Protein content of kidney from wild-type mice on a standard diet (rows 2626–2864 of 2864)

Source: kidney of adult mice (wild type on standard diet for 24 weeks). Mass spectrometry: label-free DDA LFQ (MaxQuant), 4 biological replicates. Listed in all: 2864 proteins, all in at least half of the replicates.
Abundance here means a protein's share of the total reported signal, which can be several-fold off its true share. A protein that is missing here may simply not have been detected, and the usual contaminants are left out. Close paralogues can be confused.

  Eif5b, Eukaryotic translation initiation factor 5B; 14 ppm, found in 2 of 4
  Sat2, Thialysine N-epsilon-acetyltransferase; 14 ppm, found in 3 of 4
  Slc7a8, Large neutral amino acids transporter small subunit 2; 14 ppm
  Mvd, Diphosphomevalonate decarboxylase; 14 ppm, found in 2 of 4
  Mrpl22, Large ribosomal subunit protein uL22m; 14 ppm
  Phyhipl, Phytanoyl-CoA hydroxylase-interacting protein-like; 14 ppm
  Fnta, Protein farnesyltransferase/geranylgeranyltransferase type-1 subunit alpha; 14 ppm, found in 3 of 4
  Prmt5, Protein arginine N-methyltransferase 5; 14 ppm
  Gsta2, Glutathione S-transferase A2; 13 ppm
  Fblim1, Filamin-binding LIM protein 1; 13 ppm
  Ndrg3, Protein NDRG3; 13 ppm, found in 2 of 4
  Acss3, Acyl-CoA synthetase short-chain family member 3, mitochondrial; 13 ppm, found in 3 of 4
  Cyp2a5, Cytochrome P450 2A5; 13 ppm, found in 2 of 4
  H1-0, Histone H1.0; 13 ppm, found in 3 of 4
  Uba3, NEDD8-activating enzyme E1 catalytic subunit; 13 ppm, found in 2 of 4
  Tgfb1i1, Transforming growth factor beta-1-induced transcript 1 protein; 13 ppm, found in 3 of 4
  Eipr1, EARP and GARP complex-interacting protein 1; 13 ppm, found in 3 of 4
  Dhrs3, Short-chain dehydrogenase/reductase 3; 13 ppm, found in 2 of 4
  Slmap, Sarcolemmal membrane-associated protein; 13 ppm
  Dnajb4, DnaJ homolog subfamily B member 4; 13 ppm, found in 2 of 4
  Dnmt1, DNA (cytosine-5)-methyltransferase 1; 13 ppm, found in 2 of 4
  Psat1, Phosphoserine aminotransferase; 13 ppm
  Ddx19a, ATP-dependent RNA helicase DDX19A; 13 ppm, found in 2 of 4
  Utrn, Utrophin; 13 ppm, found in 2 of 4
  Slc29a3, Equilibrative nucleoside transporter 3; 13 ppm, found in 2 of 4
  Csk, Tyrosine-protein kinase CSK; 13 ppm, found in 3 of 4
  Slc12a6/Slc12a4, Solute carrier family 12 member 6; 13 ppm, found in 3 of 4
  Yif1b, Protein YIF1B; 13 ppm, found in 2 of 4
  Mfge8, Lactadherin; 13 ppm, found in 3 of 4
  Zbtb8os, Protein archease; 12 ppm, found in 2 of 4
  Kif13b, Kinesin-like protein; 12 ppm
  Cr1l, Complement component receptor 1-like protein; 12 ppm, found in 2 of 4
  Dctn4, Dynactin subunit 4; 12 ppm, found in 2 of 4
  Hsd3b2, 3 beta-hydroxysteroid dehydrogenase/Delta 5-->4-isomerase type 2; 12 ppm, found in 2 of 4
  Mrpl46, Large ribosomal subunit protein mL46; 12 ppm, found in 2 of 4
  Rnase4, Ribonuclease 4; 12 ppm, found in 2 of 4
  Cdhr2, Cadherin-related family member 2; 12 ppm, found in 2 of 4
  Cd200, OX-2 membrane glycoprotein; 12 ppm, found in 3 of 4
  Arfip2, Arfaptin-2; 12 ppm, found in 3 of 4
  Tmem126a, Transmembrane protein 126A; 12 ppm, found in 2 of 4
  Bcat1, Branched-chain-amino-acid aminotransferase, cytosolic; 12 ppm, found in 2 of 4
  Mark2, Serine/threonine-protein kinase MARK2; 12 ppm
  Enpp1, Ectonucleotide pyrophosphatase/phosphodiesterase family member 1; 12 ppm, found in 2 of 4
  Slc44a1, Choline transporter-like protein 1; 12 ppm, found in 2 of 4
  Orm1, Alpha-1-acid glycoprotein 1; 12 ppm, found in 2 of 4
  Rpl35, Large ribosomal subunit protein uL29; 12 ppm, found in 3 of 4
  Fam234a, Protein FAM234A; 12 ppm, found in 3 of 4
  Rae1, mRNA export factor; 12 ppm, found in 2 of 4
  Pank1, Pantothenate kinase 1; 12 ppm, found in 2 of 4
  Hspa12b, Heat shock 70 kDa protein 12B; 12 ppm, found in 2 of 4
  Plekhf2, Pleckstrin homology domain-containing family F member 2; 12 ppm, found in 2 of 4
  Sqstm1, Sequestosome-1; 12 ppm, found in 2 of 4
  Psme3, Proteasome activator complex subunit 3; 12 ppm, found in 2 of 4
  Slc5a3, Sodium/myo-inositol cotransporter; 12 ppm, found in 2 of 4
  Mtif2, Translation initiation factor IF-2, mitochondrial; 12 ppm, found in 2 of 4
  Selenop, Selenoprotein P; 12 ppm, found in 3 of 4
  Smim20, Small integral membrane protein 20; 12 ppm, found in 2 of 4
  Mob4, MOB-like protein phocein; 12 ppm, found in 3 of 4
  Smarca5, SWI/SNF-related matrix-associated actin-dependent regulator of chromatin subfamily A member 5; 12 ppm, found in 3 of 4
  Uba2, SUMO-activating enzyme subunit 2; 12 ppm, found in 2 of 4
  Smu1, WD40 repeat-containing protein SMU1; 12 ppm, found in 2 of 4
  Ist1, IST1 homolog; 11 ppm, found in 2 of 4
  Chchd7, Coiled-coil-helix-coiled-coil-helix domain-containing protein 7; 11 ppm, found in 2 of 4
  Itch, E3 ubiquitin-protein ligase Itchy; 11 ppm, found in 3 of 4
  Acot7, Cytosolic acyl coenzyme A thioester hydrolase; 11 ppm, found in 2 of 4
  Slc22a22, Solute carrier family 22 member 22; 11 ppm, found in 2 of 4
  Washc5, WASH complex subunit 5; 11 ppm, found in 2 of 4
  Lpl, Lipoprotein lipase; 11 ppm, found in 2 of 4
  Q6PIU9, Uncharacterized protein FLJ45252 homolog; 11 ppm, found in 2 of 4
  Golga2, Golgin subfamily A member 2; 11 ppm
  Afm, Afamin; 11 ppm, found in 2 of 4
  Synrg, Synergin gamma; 11 ppm, found in 2 of 4
  Eps15l1, Epidermal growth factor receptor substrate 15-like 1; 11 ppm, found in 2 of 4
  Cnot1, CCR4-NOT transcription complex subunit 1; 11 ppm, found in 3 of 4
  Fam107b, Protein FAM107B; 11 ppm, found in 3 of 4
  Srm, Spermidine synthase; 11 ppm, found in 2 of 4
  Chchd5, Coiled-coil-helix-coiled-coil-helix domain-containing protein 5; 11 ppm, found in 2 of 4
  Rabgap1, Rab GTPase-activating protein 1; 11 ppm, found in 2 of 4
  Atp2b4, Plasma membrane calcium-transporting ATPase 4; 11 ppm, found in 2 of 4
  Tmem177, Transmembrane protein 177; 11 ppm, found in 2 of 4
  Sdf2l1, Stromal cell-derived factor 2-like protein 1; 11 ppm, found in 2 of 4
  Stam, Signal transducing adapter molecule 1; 11 ppm, found in 2 of 4
  Smc3, Structural maintenance of chromosomes protein 3; 11 ppm, found in 2 of 4
  Cldn10, Claudin-10; 11 ppm, found in 2 of 4
  Mtfp1, Mitochondrial fission process protein 1; 10 ppm, found in 2 of 4
  Pygm, Glycogen phosphorylase, muscle form; 10 ppm, found in 2 of 4
  Dynlt1, Dynein light chain Tctex-type 1; 10 ppm, found in 2 of 4
  Phf5a, PHD finger-like domain-containing protein 5A; 10 ppm, found in 2 of 4
  Prpsap2, Phosphoribosyl pyrophosphate synthase-associated protein 2; 10 ppm, found in 2 of 4
  Nebl, LIM zinc-binding domain-containing Nebulette; 10 ppm, found in 3 of 4
  Serpinf1, Pigment epithelium-derived factor; 10 ppm, found in 2 of 4
  Rcn2, Reticulocalbin-2; 10 ppm, found in 2 of 4
  Slc25a51, Mitochondrial nicotinamide adenine dinucleotide transporter SLC25A51; 10 ppm, found in 2 of 4
  Isca2, Iron-sulfur cluster assembly 2 homolog, mitochondrial; 10 ppm, found in 2 of 4
  Nae1, NEDD8-activating enzyme E1 regulatory subunit; 10 ppm, found in 2 of 4
  Gnpat, Dihydroxyacetone phosphate acyltransferase; 9.9 ppm, found in 2 of 4
  Sepsecs, O-phosphoseryl-tRNA(Sec) selenium transferase; 9.9 ppm, found in 2 of 4
  Ctps2, CTP synthase 2; 9.9 ppm, found in 2 of 4
  Uck1, Uridine-cytidine kinase 1; 9.8 ppm, found in 2 of 4
  Rab3gap2, Rab3 GTPase-activating protein non-catalytic subunit; 9.7 ppm, found in 3 of 4
  Stx3, Syntaxin-3; 9.7 ppm, found in 2 of 4
  Eps15, Epidermal growth factor receptor substrate 15; 9.6 ppm, found in 2 of 4
  Atxn2, Ataxin-2; 9.5 ppm, found in 2 of 4
  Snrpg, Small nuclear ribonucleoprotein G; 9.5 ppm, found in 2 of 4
  Ptp4a2/Ptp4a1, Protein tyrosine phosphatase type IVA 2; 9.5 ppm, found in 2 of 4
  Map1s, Microtubule-associated protein 1S; 9.4 ppm, found in 3 of 4
  Rprd1b, Regulation of nuclear pre-mRNA domain-containing protein 1B; 9.4 ppm, found in 2 of 4
  Tbc1d9b, TBC1 domain family member 9B; 9.4 ppm, found in 2 of 4
  Prps1, Ribose-phosphate pyrophosphokinase 1; 9.4 ppm, found in 2 of 4
  Fkbp15, FK506-binding protein 15; 9.3 ppm, found in 2 of 4
  Snrpa1, U2 small nuclear ribonucleoprotein A'; 9.2 ppm, found in 2 of 4
  Pard6b, Partitioning defective 6 homolog beta; 9.2 ppm, found in 2 of 4
  Adprs, ADP-ribosylhydrolase ARH3; 9.2 ppm, found in 2 of 4
  Vps26c, Vacuolar protein sorting-associated protein 26C; 9.2 ppm, found in 2 of 4
  Mrpl9, Large ribosomal subunit protein bL9m; 9.2 ppm, found in 3 of 4
  Clcn5, H(+)/Cl(-) exchange transporter 5; 9.1 ppm, found in 2 of 4
  Uqcc1, Ubiquinol-cytochrome c reductase complex assembly factor 1; 9.1 ppm, found in 2 of 4
  Strn3, Striatin-3; 9.1 ppm, found in 2 of 4
  Trappc11, Trafficking protein particle complex subunit 11; 9 ppm, found in 2 of 4
  Maob, Amine oxidase [flavin-containing] B; 9 ppm, found in 2 of 4
  Atp11c, Phospholipid-transporting ATPase 11C; 9 ppm, found in 2 of 4
  Cmc4, Cx9C motif-containing protein 4; 9 ppm, found in 2 of 4
  Ptgs1, Prostaglandin G/H synthase 1; 9 ppm, found in 2 of 4
  Pelo, Protein pelota homolog; 8.9 ppm, found in 2 of 4
  Rpl24, Large ribosomal subunit protein eL24; 8.9 ppm, found in 2 of 4
  Ssbp1, Single-stranded DNA-binding protein, mitochondrial; 8.9 ppm, found in 2 of 4
  Cavin2, Caveolae-associated protein 2; 8.9 ppm, found in 2 of 4
  Bin1, Myc box-dependent-interacting protein 1; 8.8 ppm, found in 2 of 4
  Hdac6, Protein deacetylase HDAC6; 8.8 ppm, found in 2 of 4
  Tnpo3, Transportin-3; 8.7 ppm
  Tpp2, Tripeptidyl-peptidase 2; 8.7 ppm, found in 2 of 4
  Ddx3y, ATP-dependent RNA helicase DDX3Y; 8.7 ppm, found in 2 of 4
  Cherp, Calcium homeostasis endoplasmic reticulum protein; 8.7 ppm, found in 2 of 4
  Esyt2, Extended synaptotagmin-2; 8.7 ppm, found in 3 of 4
  Hip1r, Huntingtin-interacting protein 1-related protein; 8.6 ppm
  Snx18, Sorting nexin-18; 8.5 ppm
  Golga5, Golgin subfamily A member 5; 8.5 ppm
  Slc6a13, Sodium- and chloride-dependent GABA transporter 2; 8.4 ppm, found in 2 of 4
  Naglu, Alpha-N-acetylglucosaminidase; 8.4 ppm, found in 2 of 4
  Nup155, Nuclear pore complex protein Nup155; 8.4 ppm, found in 2 of 4
  Gpam, Glycerol-3-phosphate acyltransferase 1, mitochondrial; 8.3 ppm, found in 2 of 4
  Cbr3, Carbonyl reductase [NADPH] 3; 8.3 ppm, found in 3 of 4
  Chmp4b, Charged multivesicular body protein 4b; 8.3 ppm, found in 2 of 4
  Ears2, Nondiscriminating glutamyl-tRNA synthetase EARS2, mitochondrial; 8.2 ppm
  Bcas2, Pre-mRNA-splicing factor SPF27; 8.2 ppm, found in 2 of 4
  Tcof1, Treacle protein; 8.2 ppm, found in 3 of 4
  Ube4a, Ubiquitin conjugation factor E4 A; 8.2 ppm, found in 2 of 4
  Hsdl1, Inactive hydroxysteroid dehydrogenase-like protein 1; 8.2 ppm, found in 2 of 4
  Heatr5b, HEAT repeat-containing protein 5B; 8.1 ppm, found in 3 of 4
  Asb9, Ankyrin repeat and SOCS box protein 9; 8.1 ppm, found in 2 of 4
  2310061I04Rik, RIKEN cDNA 2310061I04 gene; 8.1 ppm, found in 2 of 4
  Syap1, Synapse-associated protein 1; 8 ppm, found in 2 of 4
  Deptor, DEP domain-containing mTOR-interacting protein; 8 ppm, found in 2 of 4
  Casp8, Caspase-8; 7.9 ppm, found in 2 of 4
  Pon1, Serum paraoxonase/arylesterase 1; 7.9 ppm, found in 2 of 4
  Lmcd1, LIM and cysteine-rich domains protein 1; 7.9 ppm, found in 2 of 4
  Hnrnpdl, Heterogeneous nuclear ribonucleoprotein D-like; 7.8 ppm, found in 2 of 4
  Mtor, Serine/threonine-protein kinase mTOR; 7.8 ppm, found in 2 of 4
  Poldip3, Polymerase delta-interacting protein 3; 7.8 ppm, found in 3 of 4
  Tacstd2, Tumor-associated calcium signal transducer 2; 7.7 ppm, found in 2 of 4
  Gaa, Lysosomal alpha-glucosidase; 7.7 ppm, found in 2 of 4
  Rdh11, Retinol dehydrogenase 11; 7.7 ppm, found in 2 of 4
  Gmpr2, GMP reductase 2; 7.7 ppm, found in 2 of 4
  Ctbp2, C-terminal-binding protein 2; 7.7 ppm, found in 2 of 4
  Arid1a, AT-rich interactive domain-containing protein 1A; 7.5 ppm, found in 2 of 4
  Wdr82, WD repeat-containing protein 82; 7.5 ppm, found in 3 of 4
  Prxl2b, Prostamide/prostaglandin F synthase; 7.5 ppm, found in 2 of 4
  Oxa1l, Mitochondrial inner membrane protein OXA1L; 7.5 ppm, found in 2 of 4
  Gyg1, Glycogenin-1; 7.5 ppm, found in 2 of 4
  Dars2, Aspartate--tRNA ligase, mitochondrial; 7.5 ppm, found in 2 of 4
  Rcn3, Reticulocalbin-3; 7.5 ppm, found in 2 of 4
  Uba5, Ubiquitin-like modifier-activating enzyme 5; 7.4 ppm, found in 2 of 4
  Impa2, Inositol monophosphatase 2; 7.3 ppm, found in 2 of 4
  Tomm34, Mitochondrial import receptor subunit TOM34; 7.3 ppm, found in 2 of 4
  Csnk1a1, Casein kinase I isoform alpha; 7.3 ppm, found in 2 of 4
  Mapre3, Microtubule-associated protein RP/EB family member 3; 7.3 ppm, found in 2 of 4
  Arih1, E3 ubiquitin-protein ligase ARIH1; 7.3 ppm, found in 2 of 4
  Ppp1r8, Nuclear inhibitor of protein phosphatase 1; 7.1 ppm, found in 2 of 4
  Exoc7, Exocyst complex component 7; 7.1 ppm, found in 2 of 4
  Mrc2, C-type mannose receptor 2; 7.1 ppm, found in 2 of 4
  Zc3hav1, Zinc finger CCCH-type antiviral protein 1; 7 ppm, found in 3 of 4
  Gmppa, Mannose-1-phosphate guanylyltransferase regulatory subunit alpha; 7 ppm, found in 2 of 4
  Tbcd, Tubulin-specific chaperone D; 6.9 ppm, found in 2 of 4
  Sun1, SUN domain-containing protein 1; 6.8 ppm, found in 2 of 4
  Tmem43, Transmembrane protein 43; 6.8 ppm, found in 2 of 4
  Nup93, Nuclear pore complex protein Nup93; 6.7 ppm, found in 2 of 4
  Myof, Myoferlin; 6.7 ppm
  Cyp2s1, Cytochrome P450 2S1; 6.7 ppm, found in 2 of 4
  Slc27a4, Long-chain fatty acid transport protein 4; 6.6 ppm, found in 2 of 4
  Hook3, Protein Hook homolog 3; 6.5 ppm, found in 2 of 4
  Hax1, HCLS1-associated protein X-1; 6.5 ppm, found in 2 of 4
  S100a9, Protein S100-A9; 6.5 ppm, found in 2 of 4
  Ubl4a, Ubiquitin-like protein 4A; 6.5 ppm, found in 2 of 4
  Fam114a2, Protein FAM114A2; 6.4 ppm, found in 2 of 4
  Sympk, Symplekin; 6.3 ppm, found in 2 of 4
  Usp39, Ubiquitin carboxyl-terminal hydrolase 39; 6.3 ppm, found in 2 of 4
  Usp15, Ubiquitin carboxyl-terminal hydrolase 15; 6.3 ppm, found in 2 of 4
  Klkb1, Plasma kallikrein; 6.3 ppm, found in 2 of 4
  Hmgn2, Non-histone chromosomal protein HMG-17; 6.2 ppm
  Cdc5l, Cell division cycle 5-like protein; 6.2 ppm, found in 2 of 4
  Flii, Protein flightless-1 homolog; 6.2 ppm, found in 2 of 4
  Ctcf, Transcriptional repressor CTCF; 6.2 ppm, found in 3 of 4
  Mrpl11, Large ribosomal subunit protein uL11m; 6.1 ppm, found in 2 of 4
  Cul5, Cullin-5; 6.1 ppm, found in 2 of 4
  Srsf6, Serine/arginine-rich splicing factor 6; 6.1 ppm, found in 2 of 4
  Arhgef1, Rho guanine nucleotide exchange factor 1; 6 ppm, found in 2 of 4
  Cpsf6, Cleavage and polyadenylation specificity factor subunit 6; 6 ppm, found in 2 of 4
  Vps11, Vacuolar protein sorting-associated protein 11 homolog; 5.9 ppm, found in 2 of 4
  Marchf5, E3 ubiquitin-protein ligase MARCHF5; 5.9 ppm, found in 2 of 4
  Mpp7, MAGUK p55 subfamily member 7; 5.9 ppm, found in 2 of 4
  Nars2, Asparaginyl-tRNA synthetase; 5.8 ppm, found in 2 of 4
  Fmr1, Fragile X messenger ribonucleoprotein 1; 5.8 ppm, found in 2 of 4
  Atg4b, Cysteine protease ATG4B; 5.6 ppm, found in 2 of 4
  Psmg1, Proteasome assembly chaperone 1; 5.2 ppm, found in 2 of 4
  Adpgk, ADP-dependent glucokinase; 4.8 ppm, found in 2 of 4
  Adss1, Adenylosuccinate synthetase isozyme 1; 4.7 ppm, found in 2 of 4
  Vps18, Vacuolar protein sorting-associated protein 18 homolog; 4.7 ppm, found in 2 of 4
  Rab3gap1, Rab3 GTPase-activating protein catalytic subunit; 4.7 ppm, found in 2 of 4
  Supt16h, FACT complex subunit SPT16; 4.6 ppm, found in 2 of 4
  Rigi, Antiviral innate immune response receptor RIG-I; 4.6 ppm, found in 2 of 4
  Fmc1, Protein FMC1 homolog; 4.5 ppm, found in 3 of 4
  Ano6, Anoctamin-6; 4.5 ppm, found in 2 of 4
  Gm21992, RNA-binding protein 14; 4.3 ppm, found in 2 of 4
  Mocs3, Adenylyltransferase and sulfurtransferase MOCS3; 4.2 ppm, found in 2 of 4
  Gvin1, Interferon-induced very large GTPase 1; 4 ppm, found in 2 of 4
  Arhgef12, Rho guanine nucleotide exchange factor 12; 4 ppm, found in 2 of 4
  Sema4d, Semaphorin-4D; 4 ppm, found in 2 of 4
  Dtnb, Dystrobrevin, beta; 3.8 ppm, found in 3 of 4
  Ltf, Lactotransferrin; 3.8 ppm, found in 3 of 4
  Prkca, Protein kinase C alpha type; 3.6 ppm, found in 2 of 4
  Bst1, ADP-ribosyl cyclase/cyclic ADP-ribose hydrolase 2; 3.4 ppm, found in 2 of 4
  Mrpl42, Large ribosomal subunit protein mL42; 3 ppm, found in 2 of 4
  Ninj1, Ninjurin-1; 2.8 ppm
  Wasl, Actin nucleation-promoting factor WASL; 2.6 ppm, found in 2 of 4
  Slc25a25, Mitochondrial adenyl nucleotide antiporter SLC25A25; 2.4 ppm, found in 2 of 4
  Iglc2/Iglc3, Ig lambda-2 chain C region; 2.1 ppm, found in 2 of 4
  Vps25, Vacuolar protein-sorting-associated protein 25; 1.8 ppm, found in 2 of 4
  Nup50, Nuclear pore complex protein Nup50; 1.5 ppm, found in 2 of 4
  Tomm6, Mitochondrial import receptor subunit TOM6 homolog; 0.76 ppm, found in 2 of 4